Homo sapiens PAN2-PAN3 deadenylation complex catalytic subunit PAN2 (PAN2)

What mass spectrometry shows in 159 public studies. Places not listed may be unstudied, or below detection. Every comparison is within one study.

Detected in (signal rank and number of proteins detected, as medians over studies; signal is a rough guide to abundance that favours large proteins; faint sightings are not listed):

- HEK293 Flp-In cells — no. 480 of 8400 (1 study)
- Flp-In 293 cells — no. 890 of 7700 (1 study)
- GSC456 glioblastoma stem cells — no. 1900 of 7000 (1 study)
- NCI-H660 cells — no. 2300 of 9500 (1 study)
- NALM-6 cells — no. 2600 of 8100 (1 study)
- D283 Med cells — no. 2900 of 9600 (1 study)
- iPSC-derived macrophages — no. 2900 of 9100 (1 study)
- medulloblastoma — no. 3000 of 8200 (1 study)
- medulloblastoma tumor — no. 3000 of 8300 (1 study)
- THP-1 macrophages (Homo sapiens with Vaccinia virus) — no. 3000 of 7200 (1 study)
- iPSC-derived midbrain progenitor cells — no. 2900 of 6700 (1 study)
- LNCaP AI cells — no. 2900 of 6700 (1 study)
- HAP1 cells — no. 3100 of 7600 (5 studies, 1300 to 4900)
- H460 cells — no. 3000 of 6500 (1 study)
- THP-1 macrophages — no. 3200 of 7100 (1 study)
- cardiac organoids — no. 3200 of 6600 (1 study)
- LNCaP cells — no. 3500 of 7600 (2 studies, 3400 to 3700)
- colorectal tumor — no. 4100 of 10000 (1 study)
- KBM-7 cells — no. 3800 of 7500 (1 study)
- 22Rv1 cells — no. 3600 of 6700 (3 studies, 3100 to 3800)
- LS180 cells — no. 4700 of 11000 (1 study)
- trophectoderm-like cells — no. 4200 of 8600 (1 study)
- midbrain organoids — no. 3600 of 6300 (1 study)
- Merkel cell carcinoma xenograft tumor (Homo sapiens with Mus musculus) — no. 4800 of 11000 (1 study)
- testis — no. 3500 of 5700 (1 study)
- NCI-H929 cells — no. 4300 of 8500 (1 study)
- MM.1S cells — no. 4200 of 8300 (1 study)
- K562 cells — no. 4000 of 7600 (6 studies, 3000 to 5300)
- Ewing sarcoma cells — no. 4100 of 7300 (1 study)
- iPSC-derived neuronal cells — no. 4200 of 7600 (1 study)
- Jurkat cells — no. 4200 of 7600 (6 studies, 3100 to 5900)
- MCF-7 cells — no. 4200 of 7700 (8 studies, middle half 3600 to 5100)
- A549 cells (Homo sapiens with Influenza A virus) — no. 4600 of 8800 (2 studies, 3500 to 5700)
- ML-2 cells — no. 3700 of 5800 (1 study)
- endothelial colony forming cells — no. 4500 of 8300 (1 study)
- Ramos cells — no. 4000 of 6600 (1 study)
- HEK293 cells — no. 4500 of 8100 (13 studies, middle half 3200 to 5200)
- embryoid bodies — no. 4800 of 9500 (1 study)
- TEX cells — no. 4100 of 6800 (1 study)
- stem cell-derived cerebral organoids — no. 3700 of 5600 (1 study)
- SEM cells — no. 4600 of 8100 (1 study)
- liver — no. 4400 of 7500 (2 studies, 4100 to 4700)
- T-REx-293 cells — no. 4800 of 8900 (1 study)
- T47D cells — no. 3800 of 5600 (1 study)
- 2-cell embryo — no. 4000 of 6100 (1 study)
- AML cells — no. 4200 of 6600 (1 study)
- iPSC-derived microglia — no. 4200 of 6700 (2 studies, 3800 to 4700)
- JJN-3 cells — no. 4800 of 8400 (1 study)
- HEK293T cells — no. 4500 of 7400 (11 studies, middle half 4100 to 4800)
- SW1463 cells — no. 4800 of 8600 (1 study)
- SK-N-BE(2) cells — no. 4500 of 7600 (1 study)
- GAMG cells — no. 4300 of 6600 (1 study)
- U2OS cells — no. 4700 of 8000 (4 studies, 3300 to 6800)
- SUM159PT cells — no. 4100 of 6000 (2 studies, 3900 to 4300)
- prostate cancer cells — no. 5200 of 9600 (1 study)
- blastocyst — no. 4000 of 5800 (1 study)
- PC-3 cells — no. 5100 of 9000 (1 study)
- HCT116 cells — no. 4600 of 7200 (5 studies, 3000 to 5400)
- RC-K8 cells — no. 4800 of 7800 (1 study)
- induced pluripotent stem cells — no. 4900 of 8100 (5 studies, 4000 to 5300)
- COR-L24 cells — no. 5000 of 8500 (1 study)
- SW620 cells — no. 4400 of 6500 (1 study)
- A375 cells — no. 5100 of 8600 (2 studies, 5000 to 5200)
- KCNR cells — no. 5100 of 8700 (1 study)
- Flp-In T-REx 293 cells — no. 5000 of 8300 (1 study)
- cultured cancer cells — no. 5100 of 8300 (1 study)
- NCI-H1568 cells — no. 4700 of 7200 (1 study)
- iPSC-derived neural cells — no. 5100 of 8300 (1 study)
- HMy2.C1R cells — no. 4900 of 7700 (1 study)
- melanoma — no. 4800 of 7400 (2 studies, 4500 to 5100)
- lymphoma cell lines — no. 5400 of 9100 (1 study)
- mammary xenograft tumor (Homo sapiens with Mus musculus) — no. 5100 of 8300 (1 study)
- CD34+ hematopoietic stem/progenitor cells — no. 4700 of 7000 (1 study)
- MV4-11 cells — no. 5200 of 8400 (2 studies, 4700 to 5800)
- MCF7 and T47D cells — no. 4900 of 7400 (1 study)
- embryonic stem cells — no. 5400 of 8900 (3 studies, 4300 to 6100)
- 1321N1 cells — no. 6000 of 11000 (1 study)
- KYSE-270 cells — no. 5300 of 8300 (1 study)
- induced neurons — no. 5100 of 7600 (3 studies, 3700 to 6600)
- SH-SY5Y cells — no. 5600 of 9400 (5 studies, 4000 to 6400)
- iPSC-derived cardiomyocytes — no. 6100 of 11000 (1 study)
- cerebral organoids — no. 5100 of 7800 (1 study)
- A-498 cells — no. 5000 of 7400 (1 study)
- HepG2 cells — no. 5400 of 8200 (1 study)
- Mast97 cells — no. 5700 of 8700 (1 study)
- MDA-MB-468 cells — no. 6300 of 11000 (1 study)
- mobilized peripheral blood CD34+ cells — no. 5700 of 8300 (1 study)
- MAST109 cells — no. 5900 of 8700 (1 study)
- SK-MEL-28 cells — no. 6600 of 11000 (1 study)
- lentoid bodies — no. 6000 of 8700 (1 study)
- MDA-MB-231 cells — no. 6300 of 9500 (2 studies)
- Huh7 cells — no. 6800 of 10000 (2 studies, 6700 to 6800)

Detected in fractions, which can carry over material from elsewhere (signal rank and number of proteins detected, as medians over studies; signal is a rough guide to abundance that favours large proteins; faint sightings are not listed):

- Man-13 embryonic stem cells, culture medium — no. 380 of 2300 (1 study)

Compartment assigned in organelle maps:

- nucleus — U2OS cells
- stress granule — HEK293 cells
- ribosome — iNeurons

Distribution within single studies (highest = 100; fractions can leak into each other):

- LCC2 cells 100, MCF7 cells 90, SK-BR-3 cells 66, HCC1569 cells 56, down to HCC1187 cells 31
- MHH-CALL-2 cells 100, Kasumi-10 cells 92, KOPN-8 cells 88, SEM cells 80, down to A3 cells 33
- fractions of neural stem cells: cytosol 100, whole 86, nucleus 46

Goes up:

- 22Rv1 prostate cancer cells vs benign RWPE-1 cells, both in MEM [human 22Rv1 prostate cancer cells vs human RWPE-1 benign prostate epithelial cells]: 3.3-fold (n=3)
- development group (neonates and infants) vs children and adults [brain microvessels isolated from post-mortem human cortex]: 2.3-fold (n=10)
- auxin-induced UPF1 depletion (18 h) vs DMSO [human HCT116 cells with auxin-inducible degron-tagged UPF1]: 1.5-fold (n=5)
- day 2 vs day 0 of neuronal differentiation [H9 human embryonic stem cells differentiating into induced neurons by NGN2 induction]: 1.9-fold (n=2)
- day 4 vs day 0 of neuronal differentiation [H9 human embryonic stem cells differentiating into induced neurons by NGN2 induction]: 2.7-fold (n=2)
- day 6 vs day 0 of neuronal differentiation [H9 human embryonic stem cells differentiating into induced neurons by NGN2 induction]: 2.4-fold (n=2)
- day 8 vs day 0 of neuronal differentiation [H9 human embryonic stem cells differentiating into induced neurons by NGN2 induction]: 2.4-fold (n=2); this study has 2 more such comparisons
- iPSC 201B7 vs parental dermal fibroblasts [human induced pluripotent stem cells 201B7 vs human dermal fibroblasts HDF1388 in culture]: quantified only in iPSC (n=3)
- day 3 of neuronal differentiation vs undifferentiated iPSCs [human KOLF2.1J iPSCs differentiated into neurons in culture]: 2.1-fold (n=5)
- chronic BRAF-inhibitor resistant vs parental, both DMSO-treated [human K029A melanoma cells]: 1.4-fold (n=3)
- DOT1L inhibitor plus EZH2 inhibitor vs DMSO [human OCI-Ly8 diffuse large B cell lymphoma cells]: 1.7-fold (n=4)

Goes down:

- CR-1-31-B (10 nM, 36 h) vs DMSO [human A375 melanoma cells]: 1.9-fold (n=4)
- EBV infection (2 days) vs uninfected [primary B cells isolated from human peripheral blood and cultured]: 1.6-fold (n=3)
- EBV infection (4 days) vs uninfected [primary B cells isolated from human peripheral blood and cultured]: 1.7-fold (n=3)
- EBV infection (7 days) vs uninfected [primary B cells isolated from human peripheral blood and cultured]: 1.7-fold (n=3)
- EBV infection (14 days) vs uninfected [primary B cells isolated from human peripheral blood and cultured]: 1.7-fold (n=3)
- EBV infection (28 days) vs uninfected [primary B cells isolated from human peripheral blood and cultured]: 1.7-fold (n=3)
- CB039 (24 h) vs DMSO [human HCT-116 colon cancer cells]: 1.8-fold (n=4)
- hypoxia (1% O2, 1 week) vs normoxia (21% O2) [human HEK293 wild-type cells]: 1.6-fold (n=3)
- chronic heat stress 39 °C for 1 day vs 37 °C, wild type [human HEK293T cells]: 1.5-fold (n=3)
- 10 µM DUBTAC A1 (48 h) vs DMSO [human Huh7 cells]: 2.3-fold (n=3)
- Inflachromene (5 days) vs untreated [proliferative early-passage human IMR90 lung fibroblasts]: 1.7-fold (n=3)
- DMAG-17 (3 days) vs untreated [proliferative early-passage human IMR90 lung fibroblasts]: 1.9-fold (n=3)
- day 14 of neuronal induction vs undifferentiated iPSCs [human iPSC-derived cells carrying doxycycline-inducible NGN2, cultured feeder-free]: 1.6-fold (n=3)
- iPSC-derived endothelial cells (day 21) vs undifferentiated iPSCs [human iPSC-derived endothelial cells vs human induced pluripotent stem cells]: 5.6-fold (n=3)
- day 21 of neuronal differentiation vs undifferentiated iPSCs [human KOLF2.1J iPSCs differentiated into neurons in culture]: 1.8-fold (n=5)
- day 5 vs day 3 of doxycycline-induced NGN3 differentiation [human NGN3-inducible iPSC-derived neurons (NGN3m line) differentiated in culture]: quantified only in Day 3 (n=3)
- day 4 of differentiation vs day 0 iPSCs [human Ff-I01 iPSCs differentiated into hepatocyte-like cells in 2D culture]: 1.6-fold (n=2)
- day 7 of differentiation vs day 0 iPSCs [human Ff-I01 iPSCs differentiated into hepatocyte-like cells in 2D culture]: 2.4-fold (n=3)
- day 9 of differentiation vs day 0 iPSCs [human Ff-I01 iPSCs differentiated into hepatocyte-like cells in 2D culture]: 2.2-fold (n=3)
- day 11 of differentiation vs day 0 iPSCs [human Ff-I01 iPSCs differentiated into hepatocyte-like cells in 2D culture]: 2.6-fold (n=3); this study has 3 more such comparisons
- CDS2 knockout vs control sgRNA [human K562 leukemia cells]: 1.5-fold (n=4)
- 10 nM R1881 vs ethanol vehicle [human LNCaP cells grown in charcoal-stripped serum medium]: 1.6-fold (n=3)
- tamoxifen-resistant (TAMR) vs parental, both serum-starved and unstimulated [human MCF7 breast cancer cells]: 1.6-fold (n=3)
- DNMT3L knockout vs wild type [chromatin-enriched fraction of human H9 naive pluripotent stem cells]: 1.7-fold (n=3)
- 500 nM brequinar (7 days) vs DMSO [human PaTu-8902 pancreatic cancer cells]: 1.7-fold (n=3)
- 5 uM brequinar (7 days) vs DMSO [human PaTu-8902 pancreatic cancer cells]: 2-fold (n=3)
- long-term zinc treatment vs untreated [human PC-3 prostate cancer cells]: 2.1-fold (n=3)
- JNJ-64619178 plus indisulam (96 h) vs DMSO [human PSN1 pancreatic cancer cells]: 1.6-fold (n=8)
- 48 h after enzymatic dissociation vs undissociated monolayer [human induced pluripotent stem cell-derived retinal pigment epithelium monolayers]: 1.4-fold (n=3)
- rosiglitazone vs DMSO (8 days) [in vitro differentiated human SGBS adipocytes]: 1.7-fold (n=3)
- TBXT-inhibiting DARPin D4 vs control DARPin E3_5, both with non-targeting sgRNA [human UM-Chor1 chordoma cells expressing Cas9]: quantified only in control (n=3)

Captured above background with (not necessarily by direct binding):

- PAN2 immunoprecipitate vs anti-Myc control [immunoprecipitates from RNase A-treated human cultured cells]: quantified only in PAN2 IP (n=2)
- wild-type TTP-APEX2 pull-down vs GFP-APEX2 pull-down [streptavidin pull-downs of APEX2-labelled proteins from human HEK293 cells expressing APEX2-fused constructs]: 2.3-fold (n=3)
- wild-type ZFP36L1-APEX2 pull-down vs GFP-APEX2 control [streptavidin pull-downs of APEX2-labelled proteins from human HEK293T cells expressing APEX2 fusion constructs]: 2.4-fold (n=3)
- FLAG-USP19 pull-down vs FLAG-MXRA8 pull-down [anti-FLAG pull-downs from human HEK293T cells]: 2.2-fold (n=4)
- anti-AAK1 IP from wild-type vs AAK1 knockout cells [anti-AAK1 immunoprecipitates from human hTERT RPE1 cells]: quantified only in wild-type IP (n=4)
- G3BP1-APEX vs NES-APEX pull-down, both with QUMA-1 and arsenate stress [streptavidin pull-downs of APEX-biotinylated proteins from tetracycline-induced human U2OS cells under sodium arsenate stress]: 2.2-fold (n=4)
- MX2-TurboID fusion vs TurboID released from MX2 (T2A control), no interferon [streptavidin pull-downs of biotinylated proteins from human U87-MG cells expressing doxycycline-induced MX2 constructs with TurboID]: quantified only in MX2 -IFN (n=4)
- MX2-TurboID fusion vs TurboID released from MX2 (T2A control), both infected with HSV-1 [streptavidin pull-downs of biotinylated proteins from human U87-MG cells expressing doxycycline-induced MX2 constructs with TurboID]: quantified only in MX2 HSV-1 (n=4)

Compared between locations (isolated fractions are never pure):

- nucleus vs cytosol, resting cells [Homo sapiens CD4+ T cells]: 2.6-fold lower (n=3)
- membrane/organelle fraction vs cytosol, resting cells [Homo sapiens CD4+ T cells]: 2.1-fold lower (n=3)
- nucleus vs cytosol [human neural stem cells]: 2.1-fold lower (n=4)

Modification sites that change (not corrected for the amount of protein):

- S1189 phosphorylation (Q504Q3): cisplatin for 24 h vs untreated, V5 control cells [human OVCAR5 ovarian cancer cells]: 1.6-fold lower (n=4)
- S1189 phosphorylation (Q504Q3): cisplatin for 24 h vs untreated, V5-CT45 cells [human OVCAR5 ovarian cancer cells]: 1.8-fold lower (n=4)
- S1189 phosphorylation (Q504Q3): DYRK1B-SFB overexpression (doxycycline, 36 h) vs DYRK1B control line [human RPE1 epithelial cells]: 1.6-fold lower (n=2)
- S791 phosphorylation (Q504Q3): 10% serum (10 min) vs untreated [human HaCaT cells]: 11-fold lower (n=4)
- T1188 phosphorylation (Q504Q3): mavacamten vs DMSO control [human cardiac organoids derived from pluripotent stem cells in culture]: quantified only in Mavacamten (n=4)